# GPI (Glucose-6-phosphate isomerase) in Homo sapiens (entries 1 to 298 of 1491)

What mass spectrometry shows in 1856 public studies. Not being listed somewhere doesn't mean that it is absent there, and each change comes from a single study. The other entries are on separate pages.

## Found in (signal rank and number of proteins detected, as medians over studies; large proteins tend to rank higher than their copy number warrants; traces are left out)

  prostate cancer organoids [no. 13 of 7100 (1 study)]
  OCI cells [no. 9 of 2900 (1 study)]
  Flp-In 293 cells [no. 16 of 7700 (1 study)]
  HEK293 Flp-In cells [no. 17 of 8400 (1 study)]
  U1 cells (Homo sapiens with Human immunodeficiency virus 1) [no. 15 of 6400 (1 study)]
  LM3 cells [no. 19 of 5300 (1 study)]
  intestinal epithelial cell monolayers [no. 20 of 5500 (1 study)]
  stem cell-derived cardiomyocyte aggregates [no. 17 of 4000 (1 study)]
  retinal pigment epithelium [no. 25 of 7100 (1 study)]
  patient-derived tumoroids [no. 29 of 6600 (1 study)]
  PeTa cells [no. 22 of 3700 (1 study)]
  SCaBER cells [no. 28 of 5400 (1 study)]
  intestinal organoid monolayers (Homo sapiens with microbial community) [no. 33 of 6300 (1 study)]
  UMRC-2 cells [no. 22 of 2400 (1 study)]
  U-937 cells [no. 34 of 5400 (6 studies, 27 to 140)]
  GP2d cells [no. 38 of 6200 (1 study)]
  LNCaP AI cells [no. 40 of 6700 (1 study)]
  MNT-1 cells [no. 38 of 5800 (2 studies, 29 to 46)]
  WaGa cells (Homo sapiens with Merkel cell polyomavirus) [no. 33 of 4200 (1 study)]
  activated CD4+ T cells [no. 30 of 3400 (1 study)]
  cervical squamous cell carcinoma cells [no. 42 of 6300 (1 study)]
  HMy2.C1R cells [no. 47 of 7700 (1 study)]
  OVSAHO cells [no. 38 of 5000 (1 study)]
  enteroids [no. 44 of 6300 (1 study)]
  SKM-1 cells [no. 43 of 6000 (1 study)]
  LS180 cells [no. 58 of 11000 (1 study)]
  NCI-H2030 cells [no. 43 of 5600 (2 studies, 35 to 51)]
  OECM-1 cells [no. 47 of 6700 (1 study)]
  NCI-H292 cells [no. 26 of 2000 (1 study)]
  low-density neutrophils [no. 33 of 3200 (1 study)]
  MDA-MB-415 cells [no. 38 of 4000 (1 study)]
  CD4+ CAR-T cells [no. 43 of 5100 (1 study)]
  KG-1a cells [no. 47 of 6000 (1 study)]
  LP-1 cells [no. 55 of 8100 (1 study)]
  A549-hACE2 cells [no. 50 of 6700 (1 study)]
  OE19 cells [no. 35 of 3200 (1 study)]
  placenta barrier model [no. 53 of 7000 (1 study)]
  A549 cells (Homo sapiens with Severe acute respiratory syndrome coronavirus 2) [no. 41 of 4100 (4 studies, 39 to 64)]
  A549 cells (Homo sapiens with Influenza B virus) [no. 47 of 5300 (1 study)]
  CA1 region of hippocampus [no. 47 of 5300 (1 study)]
  Kasumi-1 cells [no. 46 of 5000 (2 studies, 43 to 50)]
  VCaP cells [no. 52 of 6300 (2 studies, 43 to 61)]
  PSN1 cells [no. 62 of 8900 (1 study)]
  A549-hACE2 cells (Homo sapiens with Severe acute respiratory syndrome coronavirus 2) [no. 54 of 6700 (1 study)]
  PL-21 cells [no. 50 of 5700 (1 study)]
  perirhinal cortex [no. 47 of 4900 (1 study)]
  dorsolateral prefrontal cortex [no. 36 of 2800 (1 study)]
  skull bone marrow [no. 45 of 4300 (1 study)]
  ovarian clear cell carcinoma cells [no. 54 of 6100 (1 study)]
  Ishikawa cells [no. 51 of 5400 (2 studies, 44 to 58)]
  A549 cells (Homo sapiens with Influenza A virus) [no. 60 of 7100 (4 studies, 49 to 91)]
  A549-ACE2 cells (Homo sapiens with Severe acute respiratory syndrome-related coronavirus) [no. 54 of 5700 (1 study)]
  pelvis bone marrow [no. 53 of 5500 (1 study)]
  H4 cells [no. 52 of 5100 (1 study)]
  A549 cells [no. 58 of 6100 (31 studies, middle half 42 to 80)]
  MOLT-16 cells [no. 43 of 3400 (1 study)]
  UPMM2 cells [no. 41 of 3000 (1 study)]
  colon organoids [no. 66 of 7500 (1 study)]
  cerebellum [no. 47 of 3700 (5 studies, 39 to 90)]
  kidney tubular epithelial cells [no. 75 of 9200 (1 study)]
  HFE cells [no. 32 of 1700 (1 study)]
  OCI-AML2 cells [no. 61 of 6100 (1 study)]
  CD34+ hematopoietic stem/progenitor cells [no. 66 of 7000 (1 study)]
  UPMM3 cells [no. 45 of 3200 (1 study)]
  T-REx-293 cells [no. 68 of 7100 (2 studies, 44 to 91)]
  MKN cells [no. 38 of 2200 (1 study)]
  KURAMOCHI cells [no. 58 of 5100 (1 study)]
  blood neutrophils [no. 48 of 3500 (10 studies, middle half 36 to 94)]
  SET-2 cells [no. 63 of 5900 (1 study)]
  B-ALL cells [no. 35 of 1800 (1 study)]
  entorhinal cortex [no. 57 of 4800 (1 study)]
  SIG-M5 cells [no. 63 of 5800 (1 study)]
  SW1463 cells [no. 77 of 8600 (1 study)]
  left ventricle [no. 59 of 5000 (5 studies, 50 to 180)]
  A549-ACE2 cells (Homo sapiens with Severe acute respiratory syndrome coronavirus 2) [no. 62 of 5400 (2 studies, 53 to 70)]
  Mono-Mac-6 cells [no. 65 of 6000 (1 study)]
  EOL-1 cells [no. 65 of 5900 (1 study)]
  HBEC3-KT cells [no. 58 of 4600 (1 study)]
  choroid plexus organoids [no. 68 of 6300 (1 study)]
  UT-7 cells [no. 66 of 5900 (1 study)]
  BT-474 cells [no. 66 of 5800 (4 studies, 35 to 170)]
  H4 neuroglioma cells [no. 51 of 3500 (1 study)]
  OCI-AML5 cells [no. 67 of 5900 (1 study)]
  pancreatic neuroendocrine neoplasm [no. 73 of 7000 (1 study)]
  A549-ACE2 cells [no. 64 of 5400 (2 studies, 60 to 69)]
  LS1034 cells [no. 78 of 7900 (1 study)]
  pelvis [no. 65 of 5400 (1 study)]
  OPM-2 cells [no. 80 of 8100 (1 study)]
  HCCLM3 cells [no. 68 of 5800 (1 study)]
  U251 cells [no. 66 of 5400 (3 studies, 52 to 220)]
  SK-BR-3 cells [no. 67 of 5600 (3 studies, 48 to 400)]
  MDA-MB-468 cells [no. 68 of 5600 (5 studies, 15 to 100)]
  H1792 cells [no. 49 of 2900 (1 study)]
  RMG-1 cells [no. 46 of 2500 (1 study)]
  cultured cancer cells [no. 84 of 8300 (1 study)]
  KG-1 cells [no. 72 of 6000 (1 study)]
  Purkinje cells [no. 54 of 3400 (1 study)]
  glioblastoma tumor [no. 52 of 3100 (1 study)]
  prostate tumor xenograft [no. 36 of 1500 (1 study)]
  endometrium [no. 59 of 4000 (1 study)]
  HCC1937 cells [no. 60 of 4100 (1 study)]
  BE(2)-C cells [no. 70 of 5400 (2 studies, 49 to 91)]
  RKO cells [no. 66 of 4700 (8 studies, middle half 42 to 130)]
  P12-ICHIKAWA cells [no. 55 of 3300 (1 study)]
  neutrophils [no. 52 of 2900 (5 studies, 28 to 110)]
  A673 cells [no. 74 of 5900 (2 studies, 69 to 80)]
  SKOV3-IP1 cells [no. 77 of 6300 (1 study)]
  temporal cortex [no. 68 of 4800 (2 studies, 66 to 69)]
  MM6 cells [no. 75 of 5900 (1 study)]
  A549 cells (Homo sapiens with Human adenovirus C serotype 5) [no. 73 of 5600 (1 study)]
  melanoma [no. 84 of 7300 (3 studies, 57 to 340)]
  Ramos cells [no. 66 of 4500 (5 studies, 29 to 140)]
  patient-derived glioblastoma cells [no. 63 of 4100 (1 study)]
  HEL92.1.7 cells [no. 76 of 5800 (1 study)]
  KM12L4a cells [no. 75 of 5600 (1 study)]
  cerebral cortex [no. 68 of 4600 (6 studies, 37 to 340)]
  renal proximal tubular epithelial cells (Homo sapiens with BK polyomavirus) [no. 87 of 7500 (1 study)]
  QH cells [no. 60 of 3500 (1 study)]
  A-498 cells [no. 74 of 5300 (2 studies, 68 to 80)]
  CaOV3 cells [no. 72 of 5000 (1 study)]
  WM239A cells [no. 86 of 7200 (1 study)]
  vertebra bone marrow [no. 75 of 5400 (1 study)]
  iPSC-derived retinal pigment epithelium [no. 89 of 7600 (1 study)]
  3D intestinal model (Homo sapiens with Entamoeba histolytica) [no. 36 of 1200 (1 study)]
  right ventricle myocardium [no. 53 of 2600 (1 study)]
  OV81.2 cells [no. 88 of 7200 (1 study)]
  HFFF2 cells (Homo sapiens with Human betaherpesvirus 5) [no. 86 of 6800 (1 study)]
  KM12C cells [no. 86 of 6800 (1 study)]
  jejunal enteroids [no. 86 of 6700 (1 study)]
  urothelial tumor cells [no. 64 of 3700 (1 study)]
  middle temporal gyrus [no. 60 of 3200 (1 study)]
  NUGC cells [no. 50 of 2200 (1 study)]
  tumor pericytes [no. 79 of 5600 (1 study)]
  brainstem [no. 67 of 4000 (1 study)]
  renal proximal tubular epithelial cells [no. 92 of 7500 (1 study)]
  anterior lens capsule [no. 79 of 5500 (1 study)]
  vertebra [no. 81 of 5700 (1 study)]
  paraganglioma [no. 63 of 3500 (1 study)]
  MV4-11 cells [no. 88 of 6700 (5 studies, 49 to 160)]
  2-cell embryo [no. 84 of 6100 (1 study)]
  retina [no. 69 of 4100 (2 studies, 37 to 100)]
  PLB-985 cells [no. 83 of 5900 (1 study)]
  bronchial epithelial cells (Homo sapiens with Severe acute respiratory syndrome-related coronavirus) [no. 80 of 5400 (1 study)]
  left atrium [no. 79 of 5300 (1 study)]
  MM.1S cells [no. 82 of 5600 (8 studies, middle half 71 to 100)]
  Calu-3 cells (Homo sapiens with Severe acute respiratory syndrome coronavirus 2) [no. 94 of 7400 (4 studies, 25 to 150)]
  SW1990 cells [no. 93 of 7000 (1 study)]
  HepAD38 cells [no. 74 of 4400 (1 study)]
  ME-1 cells [no. 85 of 5800 (1 study)]
  bronchial epithelial cells (Homo sapiens with Severe acute respiratory syndrome coronavirus 2) [no. 82 of 5400 (1 study)]
  germinal vesicle oocytes [no. 87 of 6000 (1 study)]
  SK-N-BE(2)-C cells [no. 77 of 4700 (1 study)]
  HCC827 cells [no. 76 of 4500 (2 studies, 39 to 110)]
  cartilage chondrocytes [no. 63 of 3100 (1 study)]
  prefrontal cortex [no. 46 of 1600 (3 studies, 28 to 150)]
  midbrain organoids [no. 76 of 4400 (2 studies, 74 to 77)]
  ovarian tumor [no. 98 of 7300 (3 studies, 69 to 100)]
  induced regulatory T cells [no. 68 of 3500 (1 study)]
  SK-MEL-239 cells [no. 79 of 4700 (1 study)]
  frontal cortex [no. 68 of 3500 (6 studies, 34 to 130)]
  NCI-H838 cells [no. 65 of 3100 (1 study)]
  Caco-2 cells [no. 78 of 4500 (7 studies, 26 to 180)]
  A431/CCKBR cells [no. 69 of 3500 (1 study)]
  lung microvascular endothelial cells [no. 80 of 4600 (1 study)]
  NIH:OVCAR-3 cells [no. 83 of 4900 (1 study)]
  UPMD2 cells [no. 67 of 3200 (1 study)]
  N/TERT keratinocytes [no. 82 of 4700 (1 study)]
  LNCaP cells [no. 84 of 5000 (8 studies, middle half 62 to 110)]
  sensorimotor cortex [no. 68 of 3200 (1 study)]
  MEG-01 cells [no. 100 of 7300 (2 studies, 52 to 150)]
  SK-MEL-28 cells [no. 100 of 7000 (2 studies, 97 to 100)]
  Caki-2 cells [no. 56 of 2100 (2 studies, 54 to 57)]
  SNU-475 cells [no. 39 of 1000 (1 study)]
  SW480 cells [no. 99 of 6500 (9 studies, middle half 77 to 130)]
  293T cells (Homo sapiens with Severe acute respiratory syndrome coronavirus 2) [no. 110 of 7600 (1 study)]
  MCF7 cells [no. 80 of 4100 (36 studies, middle half 54 to 110)]
  SD-1 cells [no. 94 of 5700 (1 study)]
  lymphoma cell lines [no. 120 of 9100 (1 study)]
  THP-1 macrophages (Homo sapiens with Vaccinia virus) [no. 110 of 7200 (1 study)]
  JJN-3 cells [no. 120 of 8400 (1 study)]
  SiHa cells (Homo sapiens with Human papillomavirus type 16) [no. 80 of 3900 (1 study)]
  KBM-7 cells [no. 110 of 7500 (1 study)]
  adrenal medulla [no. 63 of 2400 (1 study)]
  3D intestinal model [no. 42 of 1100 (1 study)]
  ARPE-19 cells [no. 100 of 6600 (2 studies, 66 to 140)]
  Merkel cell carcinoma xenograft tumor (Homo sapiens with Mus musculus) [no. 130 of 11000 (1 study)]
  COR-L24 cells [no. 120 of 8500 (1 study)]
  LOUCY cells [no. 78 of 3600 (1 study)]
  urothelial tumoroids [no. 80 of 3800 (1 study)]
  OCI-Ly1 cells [no. 120 of 7900 (1 study)]
  hippocampus [no. 84 of 4100 (4 studies, 60 to 120)]
  granulosa cells [no. 82 of 4000 (4 studies, 65 to 200)]
  DU145 cells [no. 100 of 6200 (2 studies, 41 to 160)]
  HFE145 cells [no. 64 of 2400 (1 study)]
  DLD-1 cells [no. 82 of 3800 (9 studies, middle half 68 to 160)]
  MIA PaCa-2 cells [no. 96 of 5200 (12 studies, middle half 67 to 190)]
  SiHa cells [no. 51 of 1400 (1 study)]
  NCI-H660 cells [no. 130 of 9500 (1 study)]
  medulloblastoma tumor [no. 120 of 8300 (1 study)]
  right atrium [no. 98 of 5200 (2 studies, 86 to 110)]
  Huh1 cells [no. 100 of 5900 (2 studies, 90 to 120)]
  colon cancer cells [no. 110 of 6100 (1 study)]
  Ewing sarcoma cells [no. 120 of 7300 (1 study)]
  H1299 cells [no. 120 of 7300 (3 studies, 50 to 270)]
  pleura [no. 100 of 5500 (1 study)]
  olfactory bulb [no. 76 of 3000 (2 studies, 65 to 88)]
  WPMY-1 cells [no. 77 of 3100 (1 study)]
  bronchial epithelial cells [no. 84 of 3600 (2 studies, 77 to 91)]
  temporal lobe [no. 86 of 3800 (1 study)]
  IGROV1 cells [no. 100 of 5200 (1 study)]
  urothelial cells [no. 120 of 7500 (1 study)]
  CCRF-CEM cells [no. 85 of 3600 (1 study)]
  colon goblet cells [no. 120 of 6800 (1 study)]
  CD8+ CAR-T cells [no. 110 of 6400 (1 study)]
  soleus muscle [no. 97 of 4700 (2 studies, 77 to 120)]
  Jurkat cells [no. 100 of 5000 (20 studies, middle half 75 to 150)]
  OKF6/TERT1 cells [no. 92 of 4100 (1 study)]
  parietal cortex [no. 87 of 3700 (1 study)]
  heart left ventricle [no. 80 of 3100 (5 studies, 64 to 130)]
  urothelial cells (Homo sapiens with BK polyomavirus) [no. 120 of 7500 (1 study)]
  PNT1A cells [no. 100 of 5300 (1 study)]
  PEER cells [no. 84 of 3400 (1 study)]
  HaCaT cells (Homo sapiens with Human alphaherpesvirus 1) [no. 110 of 5800 (1 study)]
  SK-MEL-2 cells [no. 120 of 6600 (1 study)]
  MOLT-4 cells [no. 110 of 5600 (2 studies, 31 to 190)]
  adrenal gland [no. 120 of 6300 (3 studies, 42 to 130)]
  Panc 10.05 cells [no. 110 of 5500 (1 study)]
  HepaRG cells [no. 70 of 2200 (3 studies, 68 to 95)]
  occipital cortex [no. 92 of 3800 (1 study)]
  medulloblastoma [no. 130 of 7700 (2 studies, 120 to 150)]
  colorectal cancer organoids [no. 100 of 4600 (4 studies, 60 to 140)]
  myoblasts [no. 78 of 2700 (2 studies, 47 to 110)]
  NCI-H1568 cells [no. 130 of 7200 (1 study)]
  pancreatic cancer cell lines [no. 89 of 3500 (1 study)]
  naive T cells [no. 110 of 5400 (1 study)]
  H1688 cells [no. 71 of 2200 (1 study)]
  HUVEC-CS cells [no. 120 of 5900 (1 study)]
  22Rv1 cells [no. 110 of 5100 (9 studies, middle half 79 to 150)]
  RPMI-8226 cells [no. 110 of 4900 (3 studies, 87 to 340)]
  T cells [no. 94 of 3700 (7 studies, 57 to 250)]
  IMR-90 cells [no. 130 of 7500 (1 study)]
  KM12SM cells [no. 130 of 6700 (1 study)]
  brain [no. 96 of 3800 (7 studies, 44 to 140)]
  MFM223 and MDA-MB-231 cells [no. 130 of 6900 (1 study)]
  mature monocyte-derived dendritic cells [no. 96 of 3800 (1 study)]
  Huh-7 Lunet cells [no. 81 of 2700 (1 study)]
  HSB-2 cells [no. 90 of 3300 (1 study)]
  monocyte-derived mature dendritic cells [no. 98 of 3900 (1 study)]
  LS174T cells [no. 110 of 4700 (2 studies, 76 to 140)]
  oocytes [no. 69 of 1900 (1 study)]
  upper respiratory tract swabs (Homo sapiens with Severe acute respiratory syndrome coronavirus 2) [no. 55 of 1200 (1 study)]
  gastric cancer cell lines [no. 140 of 7500 (1 study)]
  92-1 cells [no. 86 of 2900 (1 study)]
  SW480 and SW620 cells [no. 96 of 3700 (1 study)]
  RS4;11 cells [no. 120 of 5800 (1 study)]
  white matter [no. 72 of 2000 (6 studies, 63 to 190)]
  HL-60 cells [no. 110 of 4600 (6 studies, 95 to 630)]
  type 2 skeletal muscle fibers [no. 70 of 1900 (1 study)]
  RCC4 cells [no. 130 of 6300 (1 study)]
  A375 cells [no. 120 of 5500 (15 studies, middle half 83 to 190)]
  HCT116 cells [no. 120 of 5100 (30 studies, middle half 94 to 190)]
  carotid artery [no. 76 of 2200 (1 study)]
  Patu-T cells [no. 86 of 2800 (1 study)]
  HAP1 cells [no. 140 of 7000 (11 studies, middle half 90 to 190)]
  KMS-34 cells [no. 110 of 4700 (1 study)]
  NB4 cells [no. 120 of 4900 (2 studies, 63 to 170)]
  MCF10A cells [no. 120 of 5600 (9 studies, middle half 110 to 210)]
  cancer cell lines [no. 140 of 6900 (2 studies, 69 to 200)]
  MelJuSo cells [no. 120 of 5000 (2 studies, 94 to 140)]
  telencephalic organoids [no. 130 of 5900 (1 study)]
  Huh7 cells (Homo sapiens with SARS coronavirus) [no. 130 of 6500 (1 study)]
  substantia nigra [no. 96 of 3200 (4 studies, 56 to 450)]
  monocyte-derived mature dendritic cells (Homo sapiens with Human alphaherpesvirus 1) [no. 110 of 3900 (1 study)]
  Ewing sarcoma xenograft tumors (Homo sapiens with Mus musculus) [no. 130 of 5600 (1 study)]
  AML blasts [no. 130 of 5800 (2 studies, 93 to 170)]
  H292 cells [no. 70 of 1700 (1 study)]
  blastocyst [no. 130 of 5800 (1 study)]
  C-28/I2 cells [no. 110 of 3800 (1 study)]
  transplanted colon organoids [no. 120 of 4700 (1 study)]
  OE33 cells [no. 120 of 4600 (2 studies, 87 to 150)]
  blood outgrowth endothelial cells [no. 160 of 8300 (1 study)]
  coronary artery smooth muscle cells [no. 100 of 3600 (2 studies, 96 to 110)]
  skeletal muscle myotubes [no. 100 of 3400 (2 studies, 83 to 120)]
  GAMG cells [no. 140 of 6600 (1 study)]
  intestinal organoids [no. 60 of 1200 (2 studies, 32 to 88)]
  BxPC-3 cells [no. 93 of 2800 (4 studies, 85 to 100)]
  dermal lymphatic endothelial cells [no. 120 of 4600 (1 study)]
  pancreatic tumor [no. 150 of 7600 (3 studies, 110 to 200)]
  CD4+ T cells [no. 130 of 5200 (4 studies, 69 to 1400)]
  monocytes (Homo sapiens with Zika virus) [no. 94 of 2800 (1 study)]
  liver endothelial cells [no. 160 of 8400 (1 study)]
  H9 embryonic stem cells [no. 120 of 4600 (1 study)]
  BLM cells [no. 160 of 7700 (1 study)]
  SUM159PT cells [no. 130 of 5600 (6 studies, 59 to 270)]
  articular chondrocytes [no. 110 of 4000 (2 studies, 40 to 180)]
  iPSC-derived microglia [no. 120 of 4800 (4 studies, 94 to 300)]
  BT-20 cells [no. 140 of 6000 (2 studies, 39 to 240)]
  colorectal tumor [no. 110 of 4000 (5 studies, 87 to 190)]